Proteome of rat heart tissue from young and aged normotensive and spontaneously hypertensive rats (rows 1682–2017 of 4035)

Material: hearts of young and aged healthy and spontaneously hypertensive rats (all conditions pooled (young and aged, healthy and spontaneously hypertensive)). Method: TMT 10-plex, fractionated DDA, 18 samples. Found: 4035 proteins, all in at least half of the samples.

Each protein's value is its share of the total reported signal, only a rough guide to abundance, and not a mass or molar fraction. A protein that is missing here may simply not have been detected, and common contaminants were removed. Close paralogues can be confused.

XP_006230280.1 (cytochrome c oxidase subunit 6A2, mitochondrial isoform X1): 0.011%; Memo1 (Protein MEMO1): 0.011%; Eif3g (Eukaryotic translation initiation factor 3 subunit G): 0.011%; NP_001041371.2 (mitotic checkpoint protein BUB3): 0.011%; Rps10 (Small ribosomal subunit protein eS10): 0.011%; NP_001102916.1 (ubiquinol-cytochrome c reductase complex assembly factor 1): 0.011%; Vps29 (Vacuolar protein sorting-associated protein 29): 0.011%; XP_017447651.1 (E3 ubiquitin-protein ligase UBR3 isoform X1): 0.011%; Pfdn2 (Prefoldin subunit 2): 0.011%; NP_001099758.1 (switch-associated protein 70): 0.011%; NP_997671.1 (prefoldin subunit 6): 0.011%; Uba3 (NEDD8-activating enzyme E1 catalytic subunit): 0.011%; Cd2ap (CD2-associated protein): 0.011%; Lamp1 (Lysosome-associated membrane glycoprotein 1): 0.011%; XP_220775.3 (schlafen family member 5): 0.011%; XP_017455271.1 (ubiquitin carboxyl-terminal hydrolase isozyme L3 isoform X1): 0.011%; XP_006245112.2 (FAST kinase domain-containing protein 2, mitochondrial isoform X1): 0.011%; Pi4k2a (Phosphatidylinositol 4-kinase type 2-alpha): 0.011%; Hmgb2 (High mobility group protein B2): 0.011%; Dcaf11 (DDB1- and CUL4-associated factor 11): 0.011%; XP_017450011.1 (protein AHNAK2 isoform X2): 0.011%; XP_002728578.2 (POTE ankyrin domain family member F isoform X1): 0.011%, detected in 9 of 18; XP_008767846.1 (dermatopontin isoform X1): 0.011%; Capg (Macrophage-capping protein): 0.011%; XP_008768481.1 (smoothelin isoform X4): 0.011%, detected in 9 of 18; Mrpl37 (Large ribosomal subunit protein mL37): 0.011%.
XP_017453177.1 (RNA-binding protein Musashi homolog 2 isoform X1): 0.011%; NP_113771.2 (structural maintenance of chromosomes protein 3): 0.011%; Acot7 (Cytosolic acyl coenzyme A thioester hydrolase): 0.011%; XP_006231532.1 (alpha-centractin isoform X1): 0.011%; XP_003750134.1 (mitofusin-2): 0.011%; Myh3 (Myosin-3): 0.011%; Cavin3 (Caveolae-associated protein 3): 0.011%; Mtor (Serine/threonine-protein kinase mTOR): 0.011%; NP_001178537.1 (CDGSH iron-sulfur domain-containing protein 2): 0.011%; Mrps31 (Small ribosomal subunit protein mS31): 0.011%; Tppp3 (Tubulin polymerization-promoting protein family member 3): 0.011%; NP_001005529.1 (tetratricopeptide repeat protein 1): 0.011%; Arpc1b (Actin-related protein 2/3 complex subunit 1B): 0.011%; XP_006253012.1 (mitochondrial coenzyme A transporter SLC25A42 isoform X1): 0.011%; XP_008760157.1 (cordon-bleu protein-like 1 isoform X1): 0.011%; Afdn (Afadin): 0.011%; XP_006250796.1 (ras GTPase-activating protein-binding protein 2 isoform X1): 0.011%; Niban1 (Protein Niban 1): 0.011%; NP_001100476.1 (ATP synthase mitochondrial F1 complex assembly factor 2): 0.011%; NP_001012144.1 (protein TFG): 0.011%; XP_017444892.1 (ataxin-2-like protein isoform X1): 0.011%; Ghitm (Growth hormone-inducible transmembrane protein): 0.011%; NP_001009685.1 (developmentally-regulated GTP-binding protein 1): 0.011%; Ada (Adenosine deaminase): 0.011%; Nrp1 (Neuropilin-1): 0.011%; Glul (Glutamine synthetase): 0.011%.
NP_001100028.2 (14 kDa phosphohistidine phosphatase): 0.011%; Eif2b3 (Translation initiation factor eIF2B subunit gamma): 0.011%; NP_445992.1 (COX17 homolog, cytochrome c oxidase assembly protein): 0.011%; NP_001100877.1 (cadherin-5): 0.011%; Gbp2 (Guanylate-binding protein 2): 0.011%; NP_001101759.1 (28S ribosomal protein S23, mitochondrial): 0.011%; NP_001257579.1 (tropomodulin-4): 0.011%; XP_017454772.1 (protein RUFY3 isoform X1): 0.011%; XP_017446951.1 (G-protein-signaling modulator 1 isoform X1): 0.011%; Tmem33 (Transmembrane protein 33): 0.011%; Tmlhe (Trimethyllysine dioxygenase, mitochondrial): 0.011%; XP_001061408.2 (phosphatidylserine decarboxylase proenzyme, mitochondrial isoform X1): 0.011%; Apoc1 (Apolipoprotein C-I): 0.011%; XP_006241030.1 (DAZ-associated protein 1 isoform X1): 0.011%; NP_001258305.1 (C3 and PZP-like, alpha-2-macroglobulin domain containing 8 precursor): 0.011%; Tmed10 (Transmembrane emp24 domain-containing protein 10): 0.011%; CEFIP (Cardiac-enriched FHL2-interacting protein): 0.011%; Srsf6 (Serine/arginine-rich splicing factor 6): 0.011%; Mpi (Mannose-6-phosphate isomerase): 0.011%; Fkbp8 (Peptidyl-prolyl cis-trans isomerase FKBP8): 0.011%; Fth1 (Ferritin heavy chain): 0.011%; Rpl3 (Large ribosomal subunit protein uL3): 0.011%; Nudt2 (Bis(5'-nucleosyl)-tetraphosphatase [asymmetrical]): 0.011%; XP_006257642.1 (glypican-4 isoform X1): 0.011%; Cmpk1 (UMP-CMP kinase): 0.011%; XP_006237430.1 (COP9 signalosome complex subunit 7a isoform X1): 0.011%.
NP_001100653.1 (60 kDa SS-A/Ro ribonucleoprotein): 0.011%; Eif4h (Eukaryotic translation initiation factor 4H): 0.011%; XP_006238248.1 (A-kinase anchor protein 2 isoform X1): 0.011%, detected in 9 of 18; XP_008761000.1 (LUC7-like 2 pre-mRNA splicing factor isoform X1): 0.011%; NP_001009637.1 (leucine--tRNA ligase, cytoplasmic): 0.011%; XP_006247464.1 (dual specificity protein phosphatase 3 isoform X1): 0.011%; XP_006256951.1 (synapse-associated protein 1 isoform X1): 0.011%; XP_006243796.1 (voltage-dependent calcium channel subunit alpha-2/delta-2 isoform X1): 0.011%, detected in 9 of 18; NP_001100113.1 (probable arginine--tRNA ligase, mitochondrial): 0.011%; NP_001008366.1 (target of Myb protein 1): 0.011%; Abcd3 (ATP-binding cassette sub-family D member 3): 0.011%; XP_006243013.1 (probable ATP-dependent RNA helicase DDX6 isoform X1): 0.011%; Mcam (Cell surface glycoprotein MUC18): 0.011%; XP_017445489.1 (relA-associated inhibitor isoform X1): 0.011%; XP_006234957.1 (biliverdin reductase A isoform X1): 0.011%; XP_006249488.1 (calcineurin B homologous protein 3 isoform X1): 0.011%; Srp54 (Signal recognition particle subunit SRP54): 0.011%; XP_017449835.1 (A-kinase anchor protein 6 isoform X1): 0.011%; Rheb (GTP-binding protein Rheb): 0.011%; Sfxn3 (Sideroflexin-3): 0.011%; NP_001264083.1 (serine/arginine repetitive matrix protein 2): 0.011%; NP_001166907.1 (UPF0553 protein C9orf64 homolog): 0.011%; XP_006228777.1 (eukaryotic translation initiation factor 3 subunit K isoform X1): 0.01%; Rpl18a (Large ribosomal subunit protein eL20): 0.01%; Gnb3 (Guanine nucleotide-binding protein G(I)/G(S)/G(T) subunit beta-3): 0.01%; Sdhaf2 (Succinate dehydrogenase assembly factor 2, mitochondrial): 0.01%.
Wnk1 (Serine/threonine-protein kinase WNK1): 0.01%; Ubqln1 (Ubiquilin-1): 0.01%; NP_001099717.1 (programmed cell death protein 5): 0.01%; Myadm (Myeloid-associated differentiation marker): 0.01%; XP_006232450.1 (eukaryotic translation initiation factor 2A isoform X1): 0.01%; Ap1m1 (AP-1 complex subunit mu-1): 0.01%; NP_001257731.1 (importin subunit alpha-1): 0.01%; Impa2 (Inositol monophosphatase 2): 0.01%; NP_001163939.1 (apoptotic chromatin condensation inducer in the nucleus): 0.01%; XP_217313.6 (ATP-dependent Clp protease proteolytic subunit, mitochondrial): 0.01%; XP_006255985.1 (helicase SKI2W isoform X1): 0.01%; NP_001034124.2 (serine/arginine-rich splicing factor 7): 0.01%; XP_006244478.1 (molybdenum cofactor biosynthesis protein 1 isoform X1): 0.01%; Gpt (Alanine aminotransferase 1): 0.01%; XP_017450949.1 (neural cell adhesion molecule 1 isoform X5): 0.01%, detected in 9 of 18; XP_006250725.1 (heterogeneous nuclear ribonucleoprotein D-like isoform X1): 0.01%; NP_001028871.2 (COX15 homolog): 0.01%; XP_006245582.1 (D-2-hydroxyglutarate dehydrogenase, mitochondrial isoform X1): 0.01%; Eif4e (Eukaryotic translation initiation factor 4E): 0.01%; Cpped1 (Serine/threonine-protein phosphatase CPPED1): 0.01%; XP_008761275.1 (monoglyceride lipase isoform X1): 0.01%; NP_001099310.2 (ras-related protein Rab-5C): 0.01%; NP_001100596.1 (COX19 cytochrome c oxidase assembly homolog): 0.01%; XP_017453411.1 (importin subunit alpha-5 isoform X2): 0.01%; Palm (Paralemmin-1): 0.01%; Nenf (Neudesin): 0.01%.
NP_001005534.1 (succinate dehydrogenase cytochrome b560 subunit, mitochondrial): 0.01%; Pnpla8 (Calcium-independent phospholipase A2-gamma): 0.01%; Arpc5 (Actin-related protein 2/3 complex subunit 5): 0.01%; NP_001100792.1 (ankyrin-1): 0.01%; NP_001101938.1 (retinol dehydrogenase 13 precursor): 0.01%; XP_017453103.1 (endoplasmic reticulum-Golgi intermediate compartment protein 1 isoform X1): 0.01%; NP_001178898.1 (hyccin): 0.01%; XP_008765910.2 (clathrin interactor 1 isoform X3): 0.01%, detected in 9 of 18; Lrpap1 (Alpha-2-macroglobulin receptor-associated protein): 0.01%; XP_006229731.1 (phosphatidylinositol-binding clathrin assembly protein isoform X1): 0.01%; XP_008758411.1 (nucleoside diphosphate-linked moiety X motif 8 isoform X1): 0.01%; XP_006235926.1 (dnaJ homolog subfamily B member 6 isoform X1): 0.01%; Rab35 (Ras-related protein Rab-35): 0.01%; Septin11 (Septin-11): 0.01%; NP_001100303.1 (serine beta-lactamase-like protein LACTB, mitochondrial): 0.01%; XP_006242870.1 (dolichyl-diphosphooligosaccharide--protein glycosyltransferase subunit STT3A isoform X1): 0.01%; NP_001102056.1 (reticulocalbin-1 precursor): 0.01%, detected in 9 of 18; Elp1 (Elongator complex protein 1): 0.01%; Hspb2 (Heat shock protein beta-2): 0.01%; XP_008769316.1 (homer protein homolog 3 isoform X2): 0.01%; XP_006256400.1 (sushi domain-containing protein 2 isoform X1): 0.01%; Tmem109 (Voltage-gated monoatomic cation channel TMEM109): 0.01%; NP_001004227.1 (RNA 3'-terminal phosphate cyclase): 0.01%; NP_001100226.1 (NADH dehydrogenase [ubiquinone] 1 beta subcomplex subunit 11, mitochondrial): 0.01%; XP_006239128.1 (syntaxin-12 isoform X1): 0.01%; NP_001171641.1 (thioredoxin reductase 3 isoform 1): 0.01%.
Myl12b (Myosin regulatory light chain 12B): 0.01%; Prkra (Interferon-inducible double-stranded RNA-dependent protein kinase activator A): 0.01%; Adrm1 (Proteasomal ubiquitin receptor ADRM1): 0.01%; XP_017444264.1 (sodium/potassium-transporting ATPase subunit alpha-3 isoform X1): 0.01%; XP_006241070.1 (ubiquinol-cytochrome c reductase, complex III subunit XI isoform X1): 0.01%; H1-5 (Histone H1.5): 0.01%, detected in 9 of 18; NP_001032859.1 (F-box only protein 22): 0.01%; Pecr (Peroxisomal trans-2-enoyl-CoA reductase): 0.01%; XP_006246568.1 (TOM1-like protein 2 isoform X3): 0.01%; Epdr1 (Mammalian ependymin-related protein 1): 0.01%; XP_221132.5 ((E3-independent) E2 ubiquitin-conjugating enzyme isoform X1): 0.01%; XP_017452495.1 (protein kinase C alpha type isoform X1): 0.01%; XP_017444437.1 (probable asparagine--tRNA ligase, mitochondrial isoform X1): 0.01%; XP_008762647.1 (interferon-induced, double-stranded RNA-activated protein kinase isoform X1): 0.01%; NP_001009966.1 (protein kinase C and casein kinase substrate in neurons protein 3): 0.01%, detected in 9 of 18; Dnajc3 (DnaJ homolog subfamily C member 3): 0.01%; XP_342192.1 (mimitin, mitochondrial): 0.01%; Vps25 (Vacuolar protein-sorting-associated protein 25): 0.01%; XP_002729586.2 (diablo homolog, mitochondrial-like isoform X1): 0.01%; XP_017455998.1 (serine/threonine-protein kinase WNK2 isoform X1): 0.01%; NP_001094328.1 (DNA topoisomerase 2-beta): 0.01%; Nek7 (Serine/threonine-protein kinase Nek7): 0.01%; XP_017456050.1 (MAGUK p55 subfamily member 7 isoform X1): 0.01%; Ehhadh (Peroxisomal bifunctional enzyme): 0.0099%; NP_001029328.1 (trafficking protein particle complex subunit 9): 0.0099%; NP_001101004.1 (elongation factor-like GTPase 1): 0.0099%.
NP_001258323.1 (dehydrogenase/reductase SDR family member 7): 0.0099%; NP_001102748.1 (iron-sulfur cluster assembly 2 homolog, mitochondrial precursor): 0.0099%; Lsamp (Limbic system-associated membrane protein): 0.0099%; Mlec (Malectin): 0.0098%; NP_001020866.1 (COP9 signalosome complex subunit 5): 0.0098%; XP_006238574.1 (probable proline--tRNA ligase, mitochondrial isoform X1): 0.0098%; Popdc1 (Popeye domain-containing protein 1): 0.0098%; XP_008764814.1 (dnaJ homolog subfamily C member 13 isoform X1): 0.0098%; XP_006254462.1 (rho-associated protein kinase 1 isoform X1): 0.0098%, detected in 9 of 18; S100a10 (Protein S100-A10): 0.0098%; XP_008768123.1 (60S ribosomal protein L36a-like isoform X1): 0.0098%; XP_008763248.1 (prostaglandin E synthase 3 isoform X1): 0.0098%; Ptgis (Prostacyclin synthase): 0.0098%; XP_008767482.1 (density-regulated protein isoform X1): 0.0098%; NP_001094210.1 (metastasis-associated protein MTA2): 0.0098%; NP_001008329.1 (poly): 0.0098%, detected in 9 of 18; XP_008767124.1 (phosphatidylinositol 4-kinase alpha isoform X1): 0.0098%; Smpx (Small muscular protein): 0.0098%; XP_006250825.1 (ankyrin repeat domain-containing protein 17 isoform X1): 0.0097%; NP_001099704.1 (persulfide dioxygenase ETHE1, mitochondrial): 0.0097%; Chchd6 (MICOS complex subunit Mic25): 0.0097%; S100a11 (Protein S100-A11): 0.0097%; XP_017453280.1 (developmentally-regulated GTP-binding protein 2 isoform X1): 0.0097%; XP_006232397.1 (periostin isoform X1): 0.0097%, detected in 9 of 18; XP_006254891.1 (gamma-soluble NSF attachment protein isoform X1): 0.0097%; XP_006236687.1 (threonine synthase-like 2 isoform X1): 0.0097%.
Pdcl3 (Phosducin-like protein 3): 0.0097%; XP_006236078.1 (RNA-binding protein EWS isoform X1): 0.0096%; Lzic (Protein LZIC): 0.0096%; NP_001007721.1 (Golgi reassembly-stacking protein 2): 0.0096%; Capns1 (Calpain small subunit 1): 0.0096%; XP_006246330.1 (septin-8 isoform X2): 0.0096%; Ambp (Protein AMBP): 0.0096%; Prune1 (Exopolyphosphatase PRUNE1): 0.0096%; NP_598210.1 (tetraspanin-8): 0.0096%; Taco1 (Translational activator of cytochrome c oxidase 1): 0.0096%; Gna13 (Guanine nucleotide-binding protein subunit alpha-13): 0.0096%; Prkab1 (5'-AMP-activated protein kinase subunit beta-1): 0.0096%; XP_006253921.1 (LYR motif-containing protein 4): 0.0096%; Ufd1 (Ubiquitin recognition factor in ER-associated degradation protein 1): 0.0095%; NP_001100322.1 (39S ribosomal protein L3, mitochondrial): 0.0095%; NP_001011927.1 (V-type proton ATPase subunit d 1): 0.0095%; NP_001258190.1 (peroxidasin homolog precursor): 0.0095%; XP_006240624.1 (serine/threonine-protein kinase MRCK beta isoform X1): 0.0095%; XP_006232019.1 (28S ribosomal protein S30, mitochondrial isoform X1): 0.0095%; Iah1 (Isoamyl acetate-hydrolyzing esterase 1 homolog): 0.0095%; Timm9 (Mitochondrial import inner membrane translocase subunit Tim9): 0.0095%; NP_001100863.2 (protein diaphanous homolog 1): 0.0095%; Emc2 (ER membrane protein complex subunit 2): 0.0095%; NP_001029296.1 (microfibril-associated glycoprotein 4 precursor): 0.0095%; Sarnp (SAP domain-containing ribonucleoprotein): 0.0095%; XP_008758650.1 (39S ribosomal protein L43, mitochondrial isoform X1): 0.0095%.
NP_001128331.1 (SEC23-interacting protein): 0.0094%; XP_017452683.1 (V-type proton ATPase 116 kDa subunit a isoform X1): 0.0094%; XP_006251545.1 (uridine phosphorylase 1 isoform X1): 0.0094%; NP_001121662.1 (sorcin): 0.0094%; Cnn3 (Calponin-3): 0.0094%; NP_001099474.1 (COMM domain-containing protein 8): 0.0094%; NP_001032272.1 (rho-related GTP-binding protein RhoG): 0.0094%; Cpox (Oxygen-dependent coproporphyrinogen-III oxidase, mitochondrial): 0.0094%; Eif5b (Eukaryotic translation initiation factor 5B): 0.0094%; NP_001013102.1 (aldo-keto reductase family 1 member B10): 0.0094%; NP_001041307.1 (serine hydroxymethyltransferase, cytosolic): 0.0094%; NP_001014146.1 (dnaJ homolog subfamily C member 28): 0.0094%; NP_036828.2 (T-kininogen 1 precursor): 0.0093%; Nudt5 (ADP-sugar pyrophosphatase): 0.0093%; NP_001032432.1 (methyltransferase-like protein 7A): 0.0093%; Mapre1 (Microtubule-associated protein RP/EB family member 1): 0.0093%; Lgals3bp (Galectin-3-binding protein): 0.0093%; Carhsp1 (Calcium-regulated heat stable protein 1): 0.0093%; NP_001258109.1 (protein ABHD11): 0.0093%; Copg1 (Coatomer subunit gamma-1): 0.0092%; Rab18 (Ras-related protein Rab-18): 0.0092%; NP_001019924.1 (interferon-induced protein with tetratricopeptide repeats 2): 0.0092%; XP_006249356.1 (RILP-like protein 1 isoform X1): 0.0092%; NP_001100203.1 (trafficking protein particle complex subunit 6B): 0.0092%; Snap23 (Synaptosomal-associated protein 23): 0.0092%; XP_006250249.1 (inactive dual specificity phosphatase 27 isoform X1): 0.0092%.
Ctsl (Procathepsin L): 0.0092%; Clic1 (Chloride intracellular channel protein 1): 0.0092%; NP_001099946.1 (methionine aminopeptidase 1): 0.0092%; Rab21 (Ras-related protein Rab-21): 0.0091%; Aimp2 (Aminoacyl tRNA synthase complex-interacting multifunctional protein 2): 0.0091%; XP_008770157.1 (desmocollin-2 isoform X1): 0.0091%, detected in 9 of 18; Itsn1 (Intersectin-1): 0.0091%; Gaa (Lysosomal alpha-glucosidase): 0.0091%; NP_445941.2 (collagen alpha-1(XVIII) chain precursor): 0.0091%; XP_008762963.1 (kallistatin isoform X1): 0.0091%; Cyb5b (Cytochrome b5 type B): 0.009%; Sub1 (Activated RNA polymerase II transcriptional coactivator p15): 0.009%; Plgrkt (Plasminogen receptor (KT)): 0.009%; Vwa1 (von Willebrand factor A domain-containing protein 1): 0.009%; G4 (Uncharacterized protein C6orf47 homolog): 0.009%; NP_001258253.1 (C-Myc-binding protein): 0.009%; NP_001020869.1 (splicing factor 3A subunit 3): 0.009%; Cotl1 (Coactosin-like protein): 0.009%; Synj2bp (Synaptojanin-2-binding protein): 0.009%; XP_008766826.1 (39S ribosomal protein L39, mitochondrial isoform X1): 0.009%; Parl (Presenilin-associated rhomboid-like protein, mitochondrial): 0.009%; Tprg1l (Tumor protein p63-regulated gene 1-like protein): 0.009%; NP_001163943.1 (cell cycle and apoptosis regulator protein 2): 0.0089%; Abcb6 (ATP-binding cassette sub-family B member 6): 0.0089%; NP_001034117.2 (beta-centractin): 0.0089%, detected in 17 of 18; Eif3d (Eukaryotic translation initiation factor 3 subunit D): 0.0089%.
XP_002729813.2 (SWI/SNF complex subunit SMARCC2 isoform X1): 0.0089%; Podxl (Podocalyxin): 0.0089%; XP_008760739.1 (mRNA export factor isoform X1): 0.0089%; XP_213926.5 (DDB1- and CUL4-associated factor 6 isoform X1): 0.0089%, detected in 9 of 18; NP_001100098.1 (28S ribosomal protein S35, mitochondrial): 0.0089%; Farsa (Phenylalanine--tRNA ligase alpha subunit): 0.0089%; NP_001013126.2 (E3 ubiquitin-protein ligase ARIH1): 0.0089%; Tubb5 (Tubulin beta-5 chain): 0.0089%; NP_001101429.1 (ATP synthase mitochondrial F1 complex assembly factor 1): 0.0089%; XP_006230194.1 (LYR motif-containing protein 1 isoform X1): 0.0089%; Ccn2 (CCN family member 2): 0.0089%; XP_008763140.1 (RAC-alpha serine/threonine-protein kinase isoform X2): 0.0089%; NP_001032260.1 (39S ribosomal protein L47, mitochondrial): 0.0088%; Ywhab (14-3-3 protein beta/alpha): 0.0088%; Fbxo6 (F-box only protein 6): 0.0088%; XP_006249761.1 (UBX domain-containing protein 4 isoform X1): 0.0088%; Them4 (Acyl-coenzyme A thioesterase THEM4): 0.0088%; Pex14 (Peroxisomal membrane protein PEX14): 0.0088%; XP_006249183.1 (mitochondrial fission 1 protein isoform X1): 0.0088%; NP_001102208.1 (acetolactate synthase-like protein): 0.0088%; XP_006246353.1 (TBC1 domain family member 9B isoform X1): 0.0088%; Anp32a (Acidic leucine-rich nuclear phosphoprotein 32 family member A): 0.0088%, detected in 9 of 18; XP_008760579.1 (ral GTPase-activating protein subunit beta isoform X1): 0.0088%; XP_017447512.1 (ectonucleoside triphosphate diphosphohydrolase 2 isoform X1): 0.0087%; NP_001101282.2 (methionine aminopeptidase 1D, mitochondrial): 0.0087%; XP_006234054.1 (golgin subfamily A member 2 isoform X1): 0.0087%.
XP_006238250.1 (transmembrane protein 245 isoform X1): 0.0087%; XP_006231355.1 (renalase isoform X1): 0.0087%; NP_001011892.1 (alpha-2-antiplasmin precursor): 0.0087%; NP_001289818.1 (ubiquitin thioesterase otulin): 0.0087%; Fkbp9 (Peptidyl-prolyl cis-trans isomerase FKBP9): 0.0087%; Micall1 (MICAL-like protein 1): 0.0087%, detected in 9 of 18; NP_001178536.1 (protein S100-A13): 0.0087%; Fam210a (Protein FAM210A): 0.0087%; NP_001100171.1 (peptidyl-prolyl cis-trans isomerase NIMA-interacting 1): 0.0087%; NP_001011959.2 (lysosomal protective protein precursor): 0.0087%; Mavs (Mitochondrial antiviral-signaling protein): 0.0087%; NP_114461.3 (NEDD8-activating enzyme E1 regulatory subunit): 0.0087%; Rela (Transcription factor p65): 0.0087%; XP_008757498.1 (protein C19orf12 homolog isoform X1): 0.0086%; Mcpt1 (Mast cell protease 1): 0.0086%; NP_001101425.2 (histidine triad nucleotide-binding protein 2, mitochondrial): 0.0086%; Uqcc2 (Ubiquinol-cytochrome-c reductase complex assembly factor 2): 0.0086%; XP_006244575.1 (alanine--tRNA ligase, mitochondrial isoform X1): 0.0086%; Lgmn (Legumain): 0.0086%; Snf8 (Vacuolar-sorting protein SNF8): 0.0086%; Rpl10a (Large ribosomal subunit protein uL1): 0.0086%, detected in 9 of 18; Cox7b (Cytochrome c oxidase subunit 7B, mitochondrial): 0.0086%; XP_017456245.1 (ATP-dependent zinc metalloprotease YME1L1 isoform X1): 0.0086%; Rras (Ras-related protein R-Ras): 0.0086%.